**HARS1 – histidine--tRNA ligase in Gallus gallus**

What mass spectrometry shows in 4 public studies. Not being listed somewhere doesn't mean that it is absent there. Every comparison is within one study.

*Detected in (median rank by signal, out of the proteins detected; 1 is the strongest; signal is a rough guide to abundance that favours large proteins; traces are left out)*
DT40 cells [#400 of 4100 (1 study)]
brain [#660 of 6300 (1 study)]
liver [#1200 of 5300 (1 study)]
embryonic fibroblasts [#970 of 2300 (1 study)]